## Lipids in human jejunal lumen contents over an 8-hour sampling period (reversed-phase, positive mode)

Jejunal lumen fluid from one human volunteer was sampled about every 30 minutes for 8 hours, with meals and acetaminophen intake recorded. Lipids were extracted by biphasic liquid-liquid extraction and separated on a charged-surface hybrid reversed-phase column before positive-mode tandem mass spectrometry. Bile supplies phosphatidylcholine and cholesterol to the small intestine, where pancreatic phospholipase A2 cleaves phosphatidylcholine into lysophosphatidylcholine.

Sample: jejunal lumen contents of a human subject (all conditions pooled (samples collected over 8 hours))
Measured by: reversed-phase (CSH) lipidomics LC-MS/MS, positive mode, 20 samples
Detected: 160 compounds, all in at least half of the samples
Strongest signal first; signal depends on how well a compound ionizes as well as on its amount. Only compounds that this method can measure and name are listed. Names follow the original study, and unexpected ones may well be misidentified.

LPC 16:0
LPC 18:0
LPC 18:1
LPC 18:2
PC 34:2
LPC 16:1  found in 18 of 20
PC 32:0
CAR 18:1  found in 18 of 20
Cholesterol
PC 36:4  found in 18 of 20
CAR 13:0
PC 38:6  found in 17 of 20
PC 36:3  found in 18 of 20
PC 34:1
PC 32:1  found in 18 of 20
LPC 15:0  found in 18 of 20
LPC 20:4  found in 18 of 20
LPE 18:0
LPC 18:3  found in 18 of 20
HexCer 18:1;O2/16:0;O
CAR 13:1
LPC 14:0  found in 19 of 20
PC 36:2  found in 19 of 20
CAR 18:2  found in 18 of 20
PC 16:0_18:3  found in 19 of 20
DG 36:2
CAR 9:0
CAR 16:0  found in 17 of 20
CAR 14:2
CAR 16:1  found in 18 of 20
LPE 18:1
LPC 20:3  found in 18 of 20
CAR 15:2
PC 36:1  found in 19 of 20
CAR 10:1
CAR 11:1  found in 19 of 20
SM 34:1;O2
LPC 17:1  found in 18 of 20
DG 36:3  found in 15 of 20
CAR 14:0  found in 18 of 20
CAR 12:0
PC 36:5  found in 16 of 20
LPC 20:1  found in 19 of 20
PC 38:4  found in 15 of 20
CAR 16:3  found in 19 of 20
CAR 16:4  found in 17 of 20
LPC 20:2  found in 18 of 20
CAR 18:0  found in 18 of 20
CAR 10:0
LPC 20:0  found in 18 of 20
PC 35:2  found in 16 of 20
PC 18:2_18:2  found in 17 of 20
CAR 18:3  found in 17 of 20
PC 35:1  found in 17 of 20
SM 34:0;O2  found in 19 of 20
LPC O-16:0
PC 34:0
PC 33:0  found in 17 of 20
CE 18:2  found in 19 of 20
PC 32:3  found in 17 of 20
PC 31:0  found in 17 of 20
CAR 16:2  found in 18 of 20
Cer 18:0;O2/16:0
PC 40:6  found in 14 of 20
PC 40:7  found in 14 of 20
Cer 40:1;O2  found in 18 of 20
DG 18:0_18:0
DG 34:1  found in 13 of 20
LPE 17:0
LPC 19:0
HexCer 18:1;O2/24:0;O  found in 18 of 20
SPB 18:0;O2
Cer 42:1;O2  found in 18 of 20
Cer 16:1;O2/16:0  found in 18 of 20
LPC 16:2  found in 17 of 20
SM 33:1;O2  found in 19 of 20
CAR 8:1
LacCer 18:1;O2/16:0  found in 16 of 20
PC 32:2  found in 13 of 20
NAGly 18:1/24:4  found in 14 of 20
DG 16:0_18:0
CE 18:1  found in 17 of 20
LPC 22:5  found in 18 of 20
Cer 41:1;O2  found in 17 of 20
Cer 38:1;O2  found in 18 of 20
DG 36:4  found in 10 of 20
SM 40:1;O2  found in 16 of 20
PC 33:2  found in 11 of 20
LPC 22:6  found in 15 of 20
TG 18:0_18:1_18:2
HexCer 18:0;O3/24:0;(2OH)  found in 17 of 20
HexCer 18:1;O2/22:0;O  found in 15 of 20
SM 32:1;O2  found in 17 of 20
PC 35:3  found in 14 of 20
PC P-38:4 or PC O-38:5  found in 16 of 20
PC 38:5  found in 11 of 20
Cer 17:1;O2/16:0  found in 18 of 20
LPC O-18:0  found in 16 of 20
PC 38:2  found in 16 of 20
DG 34:2  found in 14 of 20
SM 42:1;O2  found in 16 of 20
DG 38:5  found in 10 of 20
CE 20:4  found in 16 of 20
GlcCer 42:1;O2  found in 16 of 20
TG 16:0_18:0_18:2
CE 18:3  found in 12 of 20
SM 36:2;O2  found in 13 of 20
Cer 18:1;O2/18:1  found in 15 of 20
PC O-32:0  found in 15 of 20
NAGly 18:2/24:4  found in 14 of 20
SM 42:2;2O  found in 13 of 20
HexCer 18:1;O3/24:0;(2OH)  found in 12 of 20
HexCer 18:0;O3/16:0;(2OH)  found in 18 of 20
SM 38:1;O2  found in 15 of 20
DG 38:6  found in 10 of 20
DG 18:0_18:1  found in 10 of 20
SHexCer 18:1;O2/16:0;O  found in 14 of 20
CAR 20:1  found in 16 of 20
SM 41:1;O2  found in 15 of 20
DG 16:0_16:0
HexCer 20:1;O2/24:0;O  found in 14 of 20
LPC O-18:1  found in 16 of 20
HexCer 18:0;O3/22:0;(2OH)  found in 13 of 20
TG 52:3
PC 38:7  found in 10 of 20
PC 28:0  found in 15 of 20
TG 18:0_18:1_18:3  found in 17 of 20
TG 16:0_16:0_18:1
SM 34:2;O2  found in 13 of 20
TG 16:0_18:0_18:1  found in 19 of 20
LPC 12:0  found in 13 of 20
TG 16:0_16:0_18:0  found in 19 of 20
TG 18:1_18:2_18:2  found in 18 of 20
SHexCer 18:1;O2/24:0;O  found in 13 of 20
DG 30:1  found in 12 of 20
TG 18:1_18:1_18:2  found in 15 of 20
CE 22:6  found in 12 of 20
TG 16:0_16:0_18:2  found in 19 of 20
TG 16:0_18:1_18:2  found in 16 of 20
HexCer 18:0;O3/23:0;(2OH)  found in 12 of 20
DGDG 18:2_18:2  found in 10 of 20
DG 33:0  found in 16 of 20
TG 16:1_18:1_18:2  found in 14 of 20
SM 36:0;O2  found in 12 of 20
LacCer 18:1;O2/24:1  found in 15 of 20
SM 39:1;O2  found in 13 of 20
TG 14:0_18:1_18:1  found in 16 of 20
DG 33:1  found in 11 of 20
TG 17:1_18:1_18:2  found in 19 of 20
TG 16:0_18:2_20:0  found in 15 of 20
TG 18:1_18:2_18:3  found in 10 of 20
SM 36:1;O2  found in 12 of 20
TG 48:2  found in 16 of 20
TG 44:0  found in 15 of 20
PC P-38:5 or PC O-38:6  found in 14 of 20
TG 14:0_16:0_18:1  found in 19 of 20
TG 49:1  found in 17 of 20
TG 18:0_18:2_18:3  found in 11 of 20
DG 26:0  found in 11 of 20
TG 46:1  found in 12 of 20

Lysophosphatidylcholines dominate, with LPC 16:0 alone at about two-thirds of the summed signal, followed by phosphatidylcholines such as PC 34:2, a pattern consistent with digestion of biliary phospholipid. Acylcarnitines of many chain lengths and cholesterol are also prominent, while triglycerides rank low in this mode.